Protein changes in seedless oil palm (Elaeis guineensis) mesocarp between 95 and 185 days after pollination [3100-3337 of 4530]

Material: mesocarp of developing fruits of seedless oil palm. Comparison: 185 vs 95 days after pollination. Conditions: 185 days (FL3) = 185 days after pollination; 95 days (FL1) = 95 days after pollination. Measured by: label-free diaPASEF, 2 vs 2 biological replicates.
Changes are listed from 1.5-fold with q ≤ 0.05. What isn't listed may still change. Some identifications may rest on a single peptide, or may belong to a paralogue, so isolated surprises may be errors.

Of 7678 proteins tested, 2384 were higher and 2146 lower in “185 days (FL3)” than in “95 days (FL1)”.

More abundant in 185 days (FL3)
XP_010931734.1 AMSH-like ubiquitin thioesterase 3 isoform X1 (ncbi_105052580): 2.1-fold; XP_010923699.1 endoplasmic reticulum-Golgi intermediate compartment protein 3 isoform X1 (ncbi_105046720): 2.1-fold; XP_010927630.2 uncharacterized protein LOC105049611 (ncbi_105049611): 2.1-fold; XP_019709843.1 uncharacterized protein LOC105055397 (ncbi_105055397): 2.1-fold; XP_029120544.1 probable DNA gyrase subunit A, chloroplastic/mitochondrial isoform X1 (ncbi_105046114): 2.1-fold; XP_010941410.1 SEC1 family transport protein SLY1 (ncbi_105059696): 2.1-fold; XP_010926152.1 ERAD-associated E3 ubiquitin-protein ligase component HRD3 isoform X1 (ncbi_105048527): 2.1-fold; XP_010928632.1 ADP-ribosylation factor 1 (ncbi_105050357): 2.1-fold; XP_010933559.1 glutamate dehydrogenase 2, mitochondrial (ncbi_105053917): 2.1-fold.
XP_010912452.1 syntaxin-61 (ncbi_105038360): 2.1-fold; XP_010927077.1 ruBisCO large subunit-binding protein subunit alpha isoform X1 (ncbi_105049206): 2.1-fold; XP_010924771.1 reticulon-like protein B2 (ncbi_105047524): 2.1-fold; XP_010938322.2 UDP-glycosyltransferase 91C1 (ncbi_105057418): 2.1-fold; XP_010928438.1 uncharacterized protein LOC105050204 (ncbi_105050204): 2.1-fold; XP_010935679.1 uncharacterized protein LOC105055547 isoform X1 (ncbi_105055547): 2.1-fold; XP_010921769.1 cullin-1 (ncbi_105045248): 2.1-fold; XP_010924612.2 phosphoenolpyruvate carboxylase 2 (ncbi_105047390): 2.1-fold; XP_010940652.1 probable voltage-gated potassium channel subunit beta (ncbi_105059133): 2.1-fold.
XP_010904932.1 probable ubiquitin conjugation factor E4 (ncbi_105032245): 2.1-fold; XP_010919654.1 uncharacterized protein LOC105043694 (ncbi_105043694): 2.1-fold; XP_010918373.1 protein ELC-like (ncbi_105042755): 2.1-fold; XP_010932300.1 nucleoside diphosphate kinase 2, chloroplastic isoform X1 (ncbi_105053002): 2.1-fold; XP_010922431.1 UDP-glucuronic acid decarboxylase 1 (ncbi_105045748): 2.1-fold; XP_010910854.1 mitochondrial carnitine/acylcarnitine carrier-like protein isoform X1 (ncbi_105036817): 2.1-fold; XP_010942417.1 branched-chain-amino-acid aminotransferase-like protein 2 isoform X1 (ncbi_105060429): 2.1-fold; XP_010912607.1 N-terminal acetyltransferase A complex auxiliary subunit NAA15 (ncbi_105038463): 2.1-fold; XP_029122444.1 LOW QUALITY PROTEIN: CLP protease regulatory subunit CLPX1, mitochondrial (ncbi_105051565): 2.1-fold.
XP_010927716.1 dynamin-related protein 3A (ncbi_105049679): 2-fold; XP_010936779.1 5-oxoprolinase (ncbi_105056319): 2-fold; XP_010916056.1 C2 domain-containing protein At1g53590 (ncbi_105040981): 2-fold; XP_010934672.1 myeloid leukemia factor 1 (ncbi_105054780): 2-fold; XP_010939819.1 polypyrimidine tract-binding protein homolog 1 isoform X1 (ncbi_105058559): 2-fold; XP_010928553.1 NLR family CARD domain-containing protein 3 isoform X1 (ncbi_105050291): 2-fold; XP_010931803.1 protein EXPORTIN 1A (ncbi_105052628): 2-fold; XP_010924747.1 beta-adaptin-like protein A (ncbi_105047505): 2-fold; XP_010943212.1 protein MRG1 isoform X1 (ncbi_105061003): 2-fold.
XP_019706374.1 histone-lysine N-methyltransferase, H3 lysine-9 specific SUVH1 (ncbi_105045520): 2-fold; XP_010913364.1 threonine--tRNA ligase, mitochondrial 1 (ncbi_105039073): 2-fold; XP_010912396.1 uncharacterized protein LOC105038325 (ncbi_105038325): 2-fold; XP_010938420.1 uncharacterized protein LOC105057492 isoform X1 (ncbi_105057492): 2-fold; XP_010939895.1 proteasome subunit alpha type-6 (ncbi_105058614): 2-fold; XP_010928603.1 aldehyde dehydrogenase family 2 member B7, mitochondrial (ncbi_105050328): 2-fold; XP_010941662.1 14 kDa zinc-binding protein (ncbi_105059873): 2-fold; XP_010921453.2 ATP-citrate synthase beta chain protein 1 (ncbi_105045006): 2-fold; XP_010928890.1 protein FLUORESCENT IN BLUE LIGHT, chloroplastic isoform X1 (ncbi_105050523): 2-fold.
XP_010904820.1 probable glutathione S-transferase GSTF1 (ncbi_105032151): 2-fold; XP_010926005.1 uncharacterized protein LOC105048409 isoform X1 (ncbi_105048409): 2-fold; XP_010941303.1 bifunctional protein FolD 4, chloroplastic (ncbi_105059628): 2-fold; XP_019710073.1 serine/arginine-rich splicing factor SC35 (ncbi_105056820): 2-fold; XP_010915247.1 transmembrane 9 superfamily member 7 (ncbi_105040431): 2-fold; XP_010913737.1 uncharacterized protein LOC105039320 (ncbi_105039320): 2-fold; XP_010911351.1 alpha carbonic anhydrase 7-like, partial (ncbi_105037375): 2-fold; XP_010912491.2 serine/threonine-protein kinase SAPK7 (ncbi_105038391): 2-fold; XP_010911013.2 deubiquitinase OTUD6B (ncbi_105037001): 2-fold.
XP_010934404.1 putative UDP-rhamnose:rhamnosyltransferase 1 (ncbi_105054566): 2-fold; XP_010911288.1 uncharacterized protein LOC105037303 (ncbi_105037303): 2-fold; XP_010928335.1 protein TPR3 isoform X1 (ncbi_105050136): 2-fold; XP_010940822.1 histone-lysine N-methyltransferase SETD1B (ncbi_105059277): 2-fold; XP_010907245.1 ubiquitin-conjugating enzyme E2 variant 1C (ncbi_105033958): 2-fold; XP_010917702.2 LOW QUALITY PROTEIN: uncharacterized protein LOC105042268 (ncbi_105042268): 2-fold; XP_019707608.1 LOW QUALITY PROTEIN: 25.3 kDa vesicle transport protein-like (ncbi_105049466): 2-fold; XP_010930238.1 probable diaminopimelate decarboxylase, chloroplastic (ncbi_105051470): 2-fold; XP_010917399.1 sucrose synthase 1 (ncbi_105042002): 2-fold.
XP_010929534.1 WD repeat-containing protein LWD1 (ncbi_105050992): 2-fold; XP_010908562.1 callose synthase 3 (ncbi_105034926): 2-fold; XP_010937148.1 myosin-17 isoform X1 (ncbi_105056568): 2-fold; XP_019701988.1 uncharacterized protein LOC105032763 isoform X1 (ncbi_105032763): 2-fold; XP_010922590.1 mRNA turnover protein 4 homolog (ncbi_105045863): 2-fold; XP_010928277.1 protein MEMO1 isoform X1 (ncbi_105050105): 2-fold; XP_010939579.1 beta-galactosidase 2 (ncbi_105058345): 2-fold; XP_010928588.1 AP-1 complex subunit gamma-2 isoform X1 (ncbi_105050320): 2-fold; XP_010904811.1 tubulin gamma-2 chain isoform X1 (ncbi_105032146): 2-fold.
XP_010924117.1 uncharacterized protein LOC105047033 isoform X1 (ncbi_105047033): 2-fold; XP_010938542.1 thioredoxin reductase NTRC (ncbi_105057591): 2-fold; XP_010908089.1 KH domain-containing protein At1g09660/At1g09670 (ncbi_105034573): 2-fold; XP_010924425.1 hepatocyte growth factor-regulated tyrosine kinase substrate isoform X1 (ncbi_105047267): 2-fold; XP_010935687.1 purple acid phosphatase 23 isoform X1 (ncbi_105055553): 2-fold; XP_029117459.1 peptidyl-prolyl cis-trans isomerase A1-like isoform X1 (ncbi_105034440): 2-fold; XP_010930536.3 LOW QUALITY PROTEIN: probable carboxylesterase 18 (ncbi_105051684): 2-fold; XP_010923464.1 protein unc-13 homolog isoform X1 (ncbi_105046546): 2-fold; XP_019704452.1 LOW QUALITY PROTEIN: uncharacterized protein LOC105041010 (ncbi_105041010): 2-fold.
XP_010921046.1 sorting nexin 2B (ncbi_105044748): 2-fold; XP_010924680.1 trifunctional UDP-glucose 4,6-dehydratase/UDP-4-keto-6-deoxy-D-glucose 3,5-epimerase/UDP-4-keto-L-rhamnose-reductase RHM3 (ncbi_105047457): 2-fold; XP_010921474.1 beta-carotene isomerase D27, chloroplastic (ncbi_105045019): 2-fold; XP_010922969.1 protein sym-1 (ncbi_105046143): 2-fold; XP_010913769.3 mitochondrial outer membrane import complex protein METAXIN (ncbi_105039337): 2-fold; XP_010915858.1 cyclin-dependent kinase F-1 (ncbi_105040841): 2-fold; XP_010938414.1 ATP-dependent Clp protease proteolytic subunit-related protein 3, chloroplastic (ncbi_105057488): 2-fold; XP_010913950.1 ADP,ATP carrier protein 1, mitochondrial (ncbi_105039485): 2-fold; XP_010919327.1 guanylate-binding protein 5 (ncbi_105043466): 2-fold.
XP_010909031.1 2-oxoisovalerate dehydrogenase subunit beta 1, mitochondrial isoform X1 (ncbi_105035247): 2-fold; XP_010926288.1 ras-related protein RABH1e (ncbi_105048624): 2-fold; XP_010911453.1 putative methyltransferase DDB_G0268948 (ncbi_105037496): 2-fold; XP_010928318.1 probable sucrose-phosphate synthase 1 (ncbi_105050124): 2-fold; XP_010920665.1 probable ADP-ribosylation factor GTPase-activating protein AGD6 (ncbi_105044452): 2-fold; XP_010932629.1 aspartic proteinase NANA, chloroplast-like (ncbi_105053234): 2-fold; XP_010932656.1 phosphoserine aminotransferase 2, chloroplastic (ncbi_105053256): 2-fold; XP_010928445.1 CDK5RAP3-like protein isoform X1 (ncbi_105050212): 2-fold; XP_010924736.1 enoyl-CoA delta isomerase 2, peroxisomal (ncbi_105047496): 2-fold.
XP_010929019.1 vacuolar protein sorting-associated protein 32 homolog 2 (ncbi_105050628): 2-fold; XP_029116829.1 brefeldin A-inhibited guanine nucleotide-exchange protein 5 isoform X1 (ncbi_105032531): 2-fold; XP_010916480.1 citrate synthase, glyoxysomal (ncbi_105041280): 2-fold; XP_029122473.1 aspartic proteinase Asp1 (ncbi_105051814): 2-fold; XP_029118147.1 N-(5'-phosphoribosyl)anthranilate isomerase 1, chloroplastic (ncbi_105037252): 2-fold; XP_010921442.1 probable enoyl-CoA hydratase 1, peroxisomal (ncbi_105045000): 2-fold; XP_010909634.1 germin-like protein 5-1 (ncbi_105035681): 2-fold; XP_010910244.1 UDP-D-apiose/UDP-D-xylose synthase 2 (ncbi_105036181): 2-fold; XP_010906979.1 uncharacterized protein LOC105033767 isoform X1 (ncbi_105033767): 2-fold.
XP_010938556.1 non-specific phospholipase C2 (ncbi_105057602): 2-fold; XP_010926983.1 aspartyl protease AED3-like (ncbi_105049122): 2-fold; XP_010905986.1 protein CIA1 (ncbi_105033040): 2-fold; XP_010940324.1 delta(24)-sterol reductase (ncbi_105058937): 2-fold; XP_019706236.1 probable mediator of RNA polymerase II transcription subunit 37c (ncbi_105045696): 2-fold; XP_010934029.2 subtilisin-like protease SBT3.3 isoform X1 (ncbi_105054246): 2-fold; XP_010907404.1 selT-like protein (ncbi_105034080): 2-fold; XP_010914580.1 ATP-citrate synthase beta chain protein 1 isoform X1 (ncbi_105039947): 2-fold; XP_010922073.1 dual specificity protein phosphatase 12 (ncbi_105045473): 2-fold.
XP_010906102.1 pentatricopeptide repeat-containing protein At1g61870, mitochondrial (ncbi_105033128): 2-fold; XP_010943368.1 cysteine desulfurase, mitochondrial (ncbi_105061105): 2-fold.

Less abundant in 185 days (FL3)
XP_010927680.1 ankyrin repeat and SAM domain-containing protein 6 isoform X1 (ncbi_105049653): 2.1-fold; XP_010934386.2 probable carbohydrate esterase At4g34215 (ncbi_105054546): 2.1-fold; XP_010935798.1 sec-independent protein translocase protein TATB, chloroplastic isoform X1 (ncbi_105055613): 2.1-fold; XP_010914389.1 syntaxin-132 (ncbi_105039809): 2.1-fold; XP_010914839.1 50S ribosomal protein L18, chloroplastic (ncbi_105040137): 2.1-fold; XP_010941217.1 translation initiation factor eIF-2B subunit delta (ncbi_105059574): 2.1-fold; XP_010922206.1 aspartyl protease 25 (ncbi_105045569): 2-fold; XP_010913747.1 30S ribosomal protein S16-2, chloroplastic/mitochondrial isoform X1 (ncbi_105039327): 2-fold; XP_010920727.1 probable glutathione S-transferase DHAR1, cytosolic isoform X1 (ncbi_105044500): 2-fold; XP_010935480.1 protein BRICK 1 (ncbi_105055390): 2-fold; XP_010913511.1 protein LSM12 homolog (ncbi_105039170): 2-fold; XP_010933950.1 uncharacterized protein LOC105054196 (ncbi_105054196): 2-fold; XP_010922938.1 ABSCISIC ACID-INSENSITIVE 5-like protein 2 (ncbi_105046123): 2-fold; XP_010935673.1 probable aldo-keto reductase 1 (ncbi_105055537): 2-fold; XP_010923220.1 NADPH-dependent aldo-keto reductase, chloroplastic (ncbi_105046353): 2-fold; XP_010920808.1 ERBB-3 BINDING PROTEIN 1 isoform X1 (ncbi_105044571): 2-fold; XP_010907973.1 LOW QUALITY PROTEIN: uncharacterized protein At4g14100-like (ncbi_105034484): 2-fold; XP_010942528.1 probable galactinol--sucrose galactosyltransferase 2 (ncbi_105060492): 2-fold; XP_019701785.1 uncharacterized protein LOC109504895 (ncbi_109504895): 2-fold; XP_010929083.1 anthocyanidin 3-O-glucosyltransferase 2 (ncbi_105050666): 2-fold.
XP_010933982.1 probable polygalacturonase isoform X1 (ncbi_105054213): 2-fold; XP_010931860.1 50S ribosomal protein L24, chloroplastic isoform X1 (ncbi_105052661): 2-fold; XP_010918110.1 single-stranded DNA-binding protein, mitochondrial isoform X1 (ncbi_105042545): 2-fold; XP_029124280.1 UBP1-associated protein 2B (ncbi_105058379): 2-fold; XP_029117547.1 serine/threonine-protein kinase CTR1 isoform X1 (ncbi_105034770): 2-fold; XP_010940240.2 calcium-dependent protein kinase 26 (ncbi_105058879): 2-fold; XP_010924910.1 30S ribosomal protein S6 alpha, chloroplastic (ncbi_105047611): 2-fold; XP_010932363.1 adrenodoxin-like protein 2, mitochondrial isoform X1 (ncbi_105053053): 2-fold; XP_010935472.1 60S ribosomal protein L23A (ncbi_105055383): 2-fold; XP_010918852.1 xyloglucan galactosyltransferase KATAMARI1 homolog (ncbi_105043132): 2-fold; XP_010933565.1 RNA-binding KH domain-containing protein PEPPER (ncbi_105053924): 2-fold; XP_010906895.1 40S ribosomal protein S17 (ncbi_105033698): 2-fold; XP_010941681.1 thioredoxin O, mitochondrial (ncbi_105059885): 2-fold; XP_010935875.1 guanine nucleotide-binding protein subunit gamma 1 (ncbi_105055661): 2-fold; XP_010929624.1 probable inactive shikimate kinase like 1, chloroplastic (ncbi_105051050): 2-fold; XP_010943443.1 bZIP transcription factor 16 isoform X1 (ncbi_105061171): 2-fold; XP_010928495.1 uncharacterized protein LOC105050245 (ncbi_105050245): 2-fold; XP_010919818.1 LOW QUALITY PROTEIN: poly(U)-specific endoribonuclease-A (ncbi_105043802): 2-fold; XP_010913371.1 homeobox protein knotted-1-like 11 isoform X1 (ncbi_105039079): 2-fold; XP_010918156.1 serine/arginine-rich splicing factor SR45a isoform X1 (ncbi_105042571): 2-fold.
XP_019704200.1 protein S-acyltransferase 8 (ncbi_105038035): 2-fold; XP_010913086.1 ras GTPase-activating protein-binding protein 1 (ncbi_105038866): 2-fold; XP_010907667.1 40S ribosomal protein S19 (ncbi_105034280): 2-fold; XP_010926931.1 uncharacterized protein LOC105049083 isoform X1 (ncbi_105049083): 2-fold; XP_010923622.1 mitochondrial import receptor subunit TOM5 homolog (ncbi_105046663): 2-fold; XP_029123070.1 shaggy-related protein kinase epsilon isoform X1 (ncbi_105054124): 2-fold; XP_010926229.1 co-chaperone protein p23-1 (ncbi_105048582): 2-fold; XP_010922404.1 uncharacterized protein LOC105045729 (ncbi_105045729): 2-fold; XP_010908206.1 probable calcium-binding protein CML10 (ncbi_105034665): 2-fold; XP_010941260.1 endoglucanase 24 (ncbi_105059603): 2-fold; XP_010926911.1 SART-1 family protein DOT2 (ncbi_105049071): 2-fold; XP_010925041.1 LOW QUALITY PROTEIN: eukaryotic translation initiation factor 5B-like (ncbi_105047694): 2-fold; XP_010938781.1 amidase 1 isoform X1 (ncbi_105057785): 2-fold; XP_010911769.1 40S ribosomal protein S18 (ncbi_105053351): 2-fold; XP_019702726.1 probable transcription factor RL9 isoform X1 (ncbi_105034990): 2-fold; XP_010911566.2 28 kDa ribonucleoprotein, chloroplastic, partial (ncbi_105037621): 2-fold; XP_010922730.1 pentatricopeptide repeat-containing protein At5g15300 (ncbi_105045968): 2-fold; XP_010931748.1 cytochrome c oxidase subunit 5C (ncbi_105052590): 2-fold; XP_010932671.1 probable NAD(P)H dehydrogenase (quinone) FQR1-like 2 (ncbi_105053266): 2-fold; XP_010928749.1 protein starmaker (ncbi_105050432): 2-fold.
XP_010929582.1 uncharacterized protein LOC105051020 (ncbi_105051020): 2-fold; XP_010921529.1 protein SHORT ROOT IN SALT MEDIUM 1 (ncbi_105045067): 2-fold; XP_010941563.1 probable alpha-glucosidase Os06g0675700 (ncbi_105059813): 2-fold; XP_010916719.2 uncharacterized protein LOC105041441 (ncbi_105041441): 2-fold; XP_010942948.1 multiple organellar RNA editing factor 2, chloroplastic isoform X1 (ncbi_105060815): 2-fold; XP_010933891.1 arogenate dehydratase 3, chloroplastic (ncbi_105054147): 2-fold; XP_010915824.1 chloroplast processing peptidase (ncbi_105040820): 2-fold; XP_010940739.1 golgin subfamily A member 6-like protein 1 (ncbi_105059194): 2-fold; XP_010928517.1 uncharacterized protein LOC105050257 (ncbi_105050257): 2-fold; XP_010915345.1 40S ribosomal protein S24-1 (ncbi_105040491): 2-fold; XP_010927528.1 chaperone protein ClpB3, mitochondrial (ncbi_105049549): 2-fold; XP_010924989.1 uncharacterized protein LOC105047656 (ncbi_105047656): 2-fold; XP_010931941.1 sm-like protein LSM2 (ncbi_105052717): 2-fold; XP_010910360.1 IN2-2 protein-like (ncbi_105036294): 2-fold; XP_010925672.1 heme-binding protein 2 (ncbi_105048157): 2-fold; XP_010919564.1 peroxisome biogenesis protein 19-2 (ncbi_105043637): 2-fold; XP_010934775.1 LOW QUALITY PROTEIN: uncharacterized protein LOC105054857 (ncbi_105054857): 2-fold; XP_010940958.1 heterogeneous nuclear ribonucleoprotein Q (ncbi_105059378): 2-fold; XP_010925512.1 leucine-rich repeat extensin-like protein 4 (ncbi_105048023): 2-fold; XP_010933673.1 peroxisome biogenesis protein 19-2 (ncbi_105054005): 2-fold.
ncbi_105037792: 2-fold; XP_010921740.1 60S ribosomal protein L10a (ncbi_105045232): 2-fold; XP_010940725.1 50S ribosomal protein L28, chloroplastic (ncbi_105059189): 2-fold; XP_029118188.1 hydroxyacylglutathione hydrolase cytoplasmic isoform X1 (ncbi_105037620): 2-fold; XP_010917712.1 pentatricopeptide repeat-containing protein At3g02650, mitochondrial-like (ncbi_105042274): 2-fold; XP_010935327.1 11S globulin seed storage protein 2 (ncbi_105055254): 2-fold; XP_010922610.1 cinnamoyl-CoA reductase 1 (ncbi_105045880): 2-fold; XP_029119053.1 LOW QUALITY PROTEIN: proton pump-interactor 1 (ncbi_105040556): 2-fold; XP_010938627.1 probable calcium-binding protein CML10 (ncbi_105057654): 2-fold; XP_010908755.1 protein CURVATURE THYLAKOID 1A, chloroplastic (ncbi_105035058): 2-fold; XP_010925101.1 GDSL esterase/lipase CPRD49 isoform X1 (ncbi_105047738): 2-fold; XP_010926251.1 uncharacterized protein LOC105048601 (ncbi_105048601): 2-fold; XP_010912844.2 LOW QUALITY PROTEIN: inactive LRR receptor-like serine/threonine-protein kinase BIR2 (ncbi_105038666): 2-fold; XP_010942504.1 ADP-ribosylation factor GTPase-activating protein AGD12 (ncbi_105060481): 2-fold; XP_010931400.1 uncharacterized protein LOC105052325 (ncbi_105052325): 2-fold; XP_010913466.1 protein CREG1 (ncbi_105039145): 2-fold; XP_010935242.1 chitin elicitor-binding protein (ncbi_105055192): 2-fold; XP_010906735.1 uncharacterized protein LOC105033574 (ncbi_105033574): 2-fold; XP_010926874.1 40S ribosomal protein S25 (ncbi_105049038): 2-fold; XP_010910077.1 DEAD-box ATP-dependent RNA helicase 27 (ncbi_105036041): 2-fold.
XP_010936337.1 40S ribosomal protein S15 (ncbi_105055984): 2-fold; XP_010931078.1 NDR1/HIN1-like protein 1 (ncbi_105052073): 2-fold; XP_010930312.1 cytochrome B5 (ncbi_105051522): 2-fold; XP_010905438.1 nitrate regulatory gene2 protein (ncbi_105032641): 2-fold; XP_010907756.1 cathepsin B-like protease 3 (ncbi_105034333): 2-fold; XP_010914922.1 early nodulin-93 (ncbi_105040195): 2-fold; XP_010926975.1 uncharacterized protein LOC105049113 (ncbi_105049113): 2-fold; XP_019710200.1 probable NADH dehydrogenase [ubiquinone] 1 alpha subcomplex subunit 5, mitochondrial (ncbi_105057324): 2-fold; XP_010929788.1 uncharacterized WD repeat-containing protein C17D11.16 (ncbi_105051174): 2-fold; XP_010943242.3 probable plastid-lipid-associated protein 2, chloroplastic (ncbi_105061027): 1.9-fold; XP_010935814.1 malate dehydrogenase (ncbi_105055621): 1.9-fold; XP_010929916.1 surfeit locus protein 2 isoform X1 (ncbi_105051273): 1.9-fold; XP_010912007.1 U3 small nucleolar RNA-associated protein 18 homolog (ncbi_105038029): 1.9-fold; XP_010905736.2 nudix hydrolase 26, chloroplastic (ncbi_105032854): 1.9-fold; XP_010909571.1 probable peroxygenase 5 (ncbi_105035647): 1.9-fold; XP_029117615.1 uncharacterized protein LOC105034943 (ncbi_105034943): 1.9-fold; XP_010926875.1 uncharacterized protein At2g27730, mitochondrial (ncbi_105049039): 1.9-fold; XP_010940846.1 polyadenylate-binding protein-interacting protein 11 isoform X1 (ncbi_105059294): 1.9-fold; XP_029117803.1 NADPH-dependent aldehyde reductase-like protein, chloroplastic (ncbi_105035520): 1.9-fold.